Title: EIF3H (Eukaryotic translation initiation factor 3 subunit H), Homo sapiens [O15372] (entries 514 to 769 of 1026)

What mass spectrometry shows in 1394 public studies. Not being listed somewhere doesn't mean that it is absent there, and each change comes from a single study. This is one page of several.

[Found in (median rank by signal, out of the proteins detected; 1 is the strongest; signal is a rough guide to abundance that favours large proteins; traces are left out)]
- iPSC-derived astrocytes  rank 1400 of 6800 (4 studies, 620 to 3100)
- nasal epithelium ALI culture (Homo sapiens with Severe acute respiratory syndrome coronavirus 2)  rank 1100 of 4300 (1 study)
- P12-ICHIKAWA cells  rank 960 of 3300 (1 study)
- SK-N-SH cells (Homo sapiens with West Nile virus)  rank 940 of 3200 (1 study)
- PNT1A cells  rank 1200 of 5300 (1 study)
- MOLT-16 cells  rank 960 of 3400 (1 study)
- iPSC-derived myoblasts  rank 1300 of 5700 (1 study)
- dermal fibroblasts  rank 1200 of 5300 (10 studies, middle half 980 to 1300)
- SK-BR-3 cells  rank 1200 of 5600 (3 studies, 1200 to 1500)
- bone marrow leukemic blasts  rank 780 of 2200 (1 study)
- cardiac fibroblasts  rank 950 of 3200 (2 studies, 880 to 1000)
- ovarian carcinoma  rank 1100 of 4400 (1 study)
- 451Lu cells  rank 1100 of 4000 (1 study)
- bone marrow stromal cells  rank 890 of 2800 (2 studies, 860 to 930)
- KGN cells  rank 1100 of 4100 (3 studies, 840 to 1100)
- induced neurons  rank 1300 of 5900 (5 studies, 1100 to 1900)
- 2102Ep cells  rank 960 of 3200 (1 study)
- RH36 cells  rank 1100 of 4300 (1 study)
- CD3+ T cells  rank 950 of 3100 (1 study)
- iPSC-derived dopaminergic neurons  rank 1600 of 8800 (1 study)
- HPAF-II cells  rank 890 of 2700 (3 studies, 890 to 960)
- nasal epithelium ALI culture  rank 1100 of 4300 (1 study)
- exocrine pancreas parenchyma  rank 850 of 2500 (1 study)
- double-positive cells  rank 1300 of 5800 (1 study)
- astrocytes  rank 1100 of 4000 (3 studies, 1000 to 1300)
- HSB-2 cells  rank 990 of 3300 (1 study)
- brain microvascular endothelial cells  rank 1200 of 4900 (5 studies, 930 to 1400)
- skeletal muscle myotubes  rank 1000 of 3400 (2 studies, 730 to 1300)
- cerebral organoids  rank 1300 of 5400 (9 studies, middle half 770 to 1300)
- bone marrow stromal stem cells  rank 1000 of 3700 (1 study)
- HFE cells  rank 700 of 1700 (1 study)
- iPSC-derived endothelial cells  rank 1400 of 6700 (1 study)
- testicular peritubular cells  rank 870 of 2600 (2 studies, 750 to 1000)
- enteroids  rank 1400 of 6300 (1 study)
- MDA-MB-436 cells  rank 700 of 1600 (1 study)
- prefrontal cortex  rank 1600 of 8500 (1 study)
- patient-derived glioblastoma cells  rank 1100 of 4100 (1 study)
- OSU-CLL cells  rank 500 of 840 (1 study)
- bronchial epithelial cells  rank 1100 of 3700 (3 studies, 300 to 1500)
- adipocytes  rank 1100 of 3700 (2 studies, 880 to 1200)
- dental pulp stem cells  rank 1200 of 4400 (1 study)
- thoracic aorta  rank 1400 of 6800 (1 study)
- UPMM3 cells  rank 1000 of 3200 (1 study)
- anterior lens capsule  rank 1300 of 5500 (1 study)
- VL-17A cells  rank 1400 of 6100 (1 study)
- colon  rank 1200 of 4300 (8 studies, middle half 960 to 1400)
- glioblastoma cells  rank 1300 of 5400 (4 studies, 860 to 1600)
- lung tumor  rank 1200 of 4700 (5 studies, 680 to 2700)
- glioblastoma stem cells  rank 960 of 2900 (2 studies, 600 to 1300)
- SU.86.86 cells  rank 1600 of 7900 (1 study)
- Capan-2 cells  rank 870 of 2400 (3 studies, 820 to 1300)
- primary hepatocytes  rank 1300 of 5400 (2 studies, 1300 to 1400)
- tonsil  rank 1300 of 5000 (1 study)
- rectal cancer  rank 1100 of 4000 (1 study)
- JJN-3 cells  rank 1600 of 8400 (1 study)
- stem cell-derived cerebral organoids  rank 1300 of 5600 (1 study)
- Huh-7 Lunet cells  rank 930 of 2700 (1 study)
- monocytes (Homo sapiens with Zika virus)  rank 960 of 2800 (1 study)
- NCI-H660 cells  rank 1800 of 9500 (1 study)
- HPAC cells  rank 890 of 2400 (3 studies, 620 to 980)
- foreskin fibroblasts  rank 990 of 3000 (3 studies, 830 to 1200)
- HEK293T cells (Homo sapiens with Human immunodeficiency virus 1)  rank 510 of 800 (1 study)
- pancreatic β-like cell spheroids  rank 880 of 2400 (1 study)
- choroid plexus organoids  rank 1400 of 6300 (1 study)
- placenta  rank 730 of 1600 (1 study)
- HSMM-C3 cells  rank 1200 of 4100 (1 study)
- prostate tumor xenograft  rank 710 of 1500 (1 study)
- ChiPS4 cells  rank 1100 of 3900 (1 study)
- C-33 A cells  rank 680 of 1400 (1 study)
- midbrain organoids  rank 1400 of 6300 (1 study)
- LP-1 cells  rank 1700 of 8100 (1 study)
- cervical squamous cell carcinoma cells  rank 1500 of 6300 (1 study)
- thymus  rank 1000 of 3100 (1 study)
- Huh7 cells (Homo sapiens with Dengue virus)  rank 790 of 1800 (1 study)
- stem cell-derived islets  rank 1300 of 4700 (1 study)
- bone marrow mesenchymal progenitor cells  rank 1100 of 3500 (1 study)
- NCI-H929 cells  rank 1700 of 8500 (1 study)
- Patu-T cells  rank 970 of 2800 (1 study)
- intestinal epithelial cell monolayers  rank 1400 of 5500 (1 study)
- AMO-1 cells  rank 1200 of 3900 (2 studies, 1100 to 1300)
- skin  rank 1100 of 3400 (10 studies, middle half 920 to 1200)
- CFPAC-1 cells  rank 870 of 2200 (2 studies, 820 to 920)
- monocytes  rank 1000 of 2900 (4 studies, 450 to 1400)
- prostate  rank 1300 of 4700 (2 studies, 1000 to 1500)
- dermal microvascular endothelial cells  rank 1500 of 6700 (2 studies, 1400 to 1600)
- metastatic pancreatic ductal adenocarcinoma tumor  rank 1600 of 7000 (1 study)
- monocyte-derived mature dendritic cells (Homo sapiens with Human alphaherpesvirus 2)  rank 1200 of 3900 (1 study)
- synovial fibroblasts  rank 1500 of 6000 (1 study)
- dentate gyrus  rank 1300 of 4900 (1 study)
- kidney organoids  rank 1200 of 3800 (2 studies, 790 to 1600)
- granulosa cells  rank 1200 of 4000 (4 studies, 890 to 1200)
- HSC-6 cells  rank 1100 of 3200 (1 study)
- colon organoids  rank 1100 of 3300 (3 studies, 1100 to 1400)
- KYSE-270 cells  rank 1800 of 8300 (1 study)
- NUGC cells  rank 920 of 2200 (1 study)
- SK-OV-3 cells  rank 1300 of 4400 (4 studies, 1000 to 1500)
- cancer-associated fibroblasts  rank 1600 of 6700 (2 studies, 670 to 2500)
- meibomian gland carcinoma cells  rank 1200 of 3800 (1 study)
- MKN45 cells  rank 960 of 2400 (1 study)
- epidermis  rank 920 of 2200 (2 studies, 600 to 1200)
- D283 Med cells  rank 1900 of 9600 (1 study)
- HFFF2 cells  rank 1600 of 6700 (1 study)
- C1R cells  rank 930 of 2200 (1 study)
- cytotrophoblast progenitor cells  rank 1100 of 2900 (1 study)
- astrocytes (Homo sapiens with Severe acute respiratory syndrome coronavirus 2)  rank 1500 of 5600 (1 study)
- H1688 cells  rank 920 of 2200 (1 study)
- HGEK-16 gingival keratinocytes  rank 1100 of 3100 (1 study)
- CuFi-5 cells  rank 1200 of 3700 (1 study)
- circulating osteoprogenitor cells  rank 1100 of 2900 (1 study)
- 3D bone model  rank 1200 of 3300 (1 study)
- placental villi  rank 1100 of 3200 (1 study)
- astrocytes (Homo sapiens with Human immunodeficiency virus 1 with Severe acute respiratory syndrome coronavirus 2)  rank 1500 of 5600 (1 study)
- lung adenocarcinoma cells  rank 1700 of 7100 (2 studies, 1000 to 2400)
- H1944 cells  rank 1000 of 2700 (1 study)
- acute myeloid leukemia cells  rank 1300 of 4300 (1 study)
- Tig120 fibroblasts  rank 1200 of 3500 (1 study)
- H226 cells  rank 1100 of 3100 (1 study)
- monocyte-derived macrophages  rank 1300 of 4300 (9 studies, middle half 1100 to 1400)
- monocyte-derived mature dendritic cells  rank 1300 of 3900 (1 study)
- iPSC-derived macrophages  rank 1400 of 4500 (4 studies, 920 to 1700)
- iPSC-derived microglia  rank 1600 of 6500 (3 studies, 910 to 1700)
- EBC-1 cells  rank 1500 of 5000 (2 studies, 1100 to 1800)
- podocytes  rank 1100 of 2700 (2 studies, 840 to 1300)
- HGEK-16 gingival keratinocytes (Homo sapiens with Aggregatibacter aphrophilus with Aggregatibacter actinomycetemcomitans)  rank 1200 of 3300 (1 study)
- tumor interstitial fluid  rank 980 of 2200 (1 study)
- HGEK-16 gingival keratinocytes (Homo sapiens with Aggregatibacter aphrophilus)  rank 1200 of 3300 (1 study)
- medulloblastoma tumor  rank 1900 of 8300 (1 study)
- glioblastoma primary cells  rank 1200 of 3200 (1 study)
- WaGa cells (Homo sapiens with Merkel cell polyomavirus)  rank 1300 of 4200 (1 study)
- H1975 cells  rank 1100 of 3000 (1 study)
- neuroepithelial stem cells  rank 1200 of 3200 (1 study)
- BPH1 cells  rank 830 of 1600 (1 study)
- iris  rank 1100 of 2800 (1 study)
- NT2-D1 cells  rank 1500 of 4800 (1 study)
- proximal colon  rank 830 of 1600 (1 study)
- distal colon  rank 840 of 1600 (1 study)
- iPSC-derived midbrain dopaminergic neurons  rank 1700 of 6800 (2 studies, 1200 to 2300)
- melanoma  rank 1800 of 7300 (3 studies, 780 to 2000)
- RMG-1 cells  rank 1100 of 2500 (1 study)
- colorectal tumor  rank 1300 of 4000 (5 studies, 1100 to 1700)
- HGEK-16 gingival keratinocytes (Homo sapiens with Aggregatibacter actinomycetemcomitans)  rank 1200 of 3300 (1 study)
- hepatic stellate cells  rank 1700 of 6400 (1 study)
- kidney tubulointerstitium  rank 1800 of 6800 (1 study)
- spleen  rank 1200 of 3200 (1 study)
- placental villi (Homo sapiens with Zika virus)  rank 1200 of 3200 (1 study)
- ileum  rank 1300 of 3500 (1 study)
- craniopharyngioma  rank 1300 of 3600 (1 study)
- MKL-1 cells (Homo sapiens with Merkel cell polyomavirus)  rank 1400 of 3900 (1 study)
- OV231 cells  rank 1800 of 7200 (1 study)
- myotubes  rank 1100 of 2500 (3 studies, 1000 to 1300)
- NCH82 cells  rank 1100 of 2600 (1 study)
- skeletal muscle  rank 1300 of 3700 (6 studies, 760 to 1600)
- COR-L24 cells  rank 2000 of 8500 (1 study)
- germinal vesicle oocytes  rank 1700 of 6000 (1 study)
- liver  rank 1500 of 4700 (21 studies, middle half 1300 to 1700)
- pancreatic stroma  rank 980 of 2000 (1 study)
- subcutaneous adipose tissue  rank 1500 of 4800 (2 studies, 880 to 2200)
- Hep3B2.1-7 cells  rank 1800 of 6600 (1 study)
- BT12 cells  rank 1100 of 2400 (1 study)
- bone marrow mesenchymal stromal cells  rank 1500 of 4800 (2 studies, 1400 to 1700)
- tumor-associated macrophages  rank 1500 of 4700 (2 studies, 1000 to 2000)
- ABC-1 cells  rank 1300 of 3300 (1 study)
- thyroid gland  rank 1400 of 4100 (2 studies, 1300 to 1500)
- THP-1 macrophages (Homo sapiens with Vaccinia virus)  rank 1900 of 7200 (1 study)
- mature monocyte-derived dendritic cells  rank 1400 of 3800 (1 study)
- alveolar type 2 epithelial cells  rank 1100 of 2600 (1 study)
- iPSC-derived cortical neurons  rank 1600 of 5500 (2 studies, 1300 to 2000)
- NUGC-4 cells  rank 1100 of 2300 (1 study)
- 2-cell embryo  rank 1800 of 6100 (1 study)
- HepaRG cells  rank 1100 of 2200 (3 studies, 1000 to 1200)
- colon submucosa/wall  rank 1200 of 3000 (1 study)
- medulloblastoma  rank 2000 of 7700 (2 studies, 1900 to 2100)
- proximal tubular epithelial cells  rank 1800 of 6400 (1 study)
- pluripotent stem cell-derived neurons  rank 1500 of 4100 (1 study)
- menstrual blood-derived mesenchymal stem cells  rank 820 of 1300 (1 study)
- lung  rank 1300 of 3200 (10 studies, middle half 1000 to 1600)
- colon mucosa  rank 1400 of 3700 (4 studies, 1100 to 1900)
- diffuse intrinsic pontine glioma cells  rank 1300 of 3300 (1 study)
- pancreatic ductal adenocarcinoma cells  rank 880 of 1400 (1 study)
- hepatic progenitor cells  rank 1300 of 3400 (1 study)
- glioblastoma tumor  rank 1300 of 3100 (1 study)
- high-grade glioma  rank 1600 of 4600 (1 study)
- mature monocyte-derived dendritic cells (Homo sapiens with human herpesvirus 2)  rank 1500 of 3800 (1 study)
- interventricular septum  rank 1700 of 5400 (1 study)
- colorectal adenoma  rank 1700 of 5200 (2 studies, 860 to 2500)
- liver microtissues  rank 860 of 1300 (1 study)
- adipose tissue mast cells  rank 1300 of 3000 (1 study)
- metastatic tumor  rank 1100 of 2100 (1 study)
- cardiac microtissue  rank 1400 of 3300 (1 study)
- right atrium  rank 1800 of 5200 (2 studies, 1700 to 1800)
- skeletal muscle fibers  rank 1200 of 2300 (4 studies, 860 to 1400)
- mature monocyte-derived dendritic cells (Homo sapiens with human herpesvirus 1)  rank 1500 of 3800 (1 study)
- skull  rank 1600 of 4200 (2 studies, 970 to 2200)
- jejunal enteroids  rank 2000 of 6700 (1 study)
- blood neutrophils  rank 1500 of 4000 (7 studies, 540 to 2300)
- endometrial stromal cells  rank 870 of 1300 (1 study)
- left atrium  rank 1800 of 5300 (1 study)
- LGG275 astrocytoma cells  rank 1800 of 5300 (1 study)
- neural stem cell spheroids  rank 1300 of 2600 (1 study)
- sperm  rank 1800 of 5000 (4 studies, 970 to 1800)
- monocyte-derived dendritic cells  rank 1100 of 2100 (1 study)
- heart left ventricle  rank 1800 of 5500 (3 studies, 1300 to 1900)
- brown adipocytes  rank 1400 of 3100 (1 study)
- hepatocyte-like cells  rank 1400 of 3300 (1 study)
- umbilical cord blood  rank 1200 of 2200 (1 study)
- B-ALL cells  rank 1100 of 1800 (1 study)
- nasal mucosa  rank 1600 of 4000 (1 study)
- adrenal gland  rank 2000 of 6300 (3 studies, 640 to 2300)
- paraganglioma  rank 1500 of 3500 (1 study)
- skin mast cells  rank 1400 of 2900 (1 study)
- MD55A3 cells  rank 2200 of 7700 (1 study)
- bile duct  rank 1700 of 4600 (1 study)
- pancreatic ductal adenocarcinoma xenograft (Homo sapiens with Mus musculus)  rank 1400 of 2800 (1 study)
- neutrophils  rank 1400 of 3100 (4 studies, 1200 to 1900)
- kidney  rank 1600 of 3900 (5 studies, 590 to 2700)
- monocyte-derived mature dendritic cells (Homo sapiens with Human alphaherpesvirus 1)  rank 1600 of 3900 (1 study)
- dorsolateral prefrontal cortex  rank 1400 of 2800 (1 study)
- BJ fibroblasts  rank 1300 of 2500 (1 study)
- CHLA-266 cells  rank 1400 of 2700 (1 study)
- B cells  rank 1400 of 2900 (3 studies, 500 to 1800)
- 1411H cells  rank 1200 of 2100 (1 study)
- terminal ileum  rank 1000 of 1500 (1 study)
- olfactory bulb  rank 1500 of 3000 (2 studies, 1200 to 1700)
- PeTa cells  rank 1600 of 3700 (1 study)
- mitral valve  rank 1400 of 3000 (1 study)
- NCI-H292 cells  rank 1200 of 2000 (1 study)
- lymph node  rank 1200 of 2000 (1 study)
- heart  rank 1700 of 4200 (3 studies, 920 to 2300)
- urinary bladder  rank 1800 of 4600 (1 study)
- muscle-tendon tissue  rank 1500 of 3000 (1 study)
- BeWo b30 cells  rank 1700 of 4000 (1 study)
- CD8+ CAR-T cells  rank 2200 of 6400 (1 study)
- HK-2 cells  rank 1900 of 4600 (2 studies, 890 to 2900)
- left ventricle  rank 2000 of 5000 (5 studies, 1800 to 2600)
- meninges  rank 1600 of 3100 (1 study)
- hippocampal graft (Homo sapiens with Mus musculus)  rank 2500 of 7600 (1 study)
- visceral adipose tissue  rank 1400 of 2500 (1 study)
- ascending colon  rank 1400 of 2300 (1 study)
- hepatocyte spheroids  rank 1600 of 3200 (3 studies, 1400 to 1900)
- fibroblastic foci  rank 1500 of 2700 (1 study)
- hepatocytes  rank 1800 of 4100 (7 studies, 920 to 1900)
- honeycomb cyst airway  rank 1700 of 3500 (1 study)
- amniotic fluid cells  rank 1500 of 2700 (1 study)
- cerebellum  rank 1800 of 3700 (3 studies, 1700 to 2300)
- air-liquid interface bronchial epithelial cultures (Homo sapiens with Rhinovirus C)  rank 1300 of 1900 (1 study)
- type 2 skeletal muscle fibers  rank 1300 of 1900 (1 study)
- platelets  rank 1800 of 3500 (4 studies, 1400 to 1900)
- HFF cells infected with parasites (Toxoplasma gondii with Homo sapiens)  rank 1900 of 4000 (1 study)
- jejunal enterocytes  rank 2400 of 6200 (1 study)
- sonicate fluid  rank 1600 of 2700 (1 study)
- jejunal mucosa  rank 2400 of 6400 (1 study)
- differentiated neurons  rank 1800 of 3200 (1 study)
- pancreatic tumor epithelium  rank 1800 of 3200 (1 study)
- amnion  rank 1400 of 2100 (1 study)
- right atrial appendage  rank 2000 of 3900 (1 study)
- ventricular zone  rank 1600 of 2600 (1 study)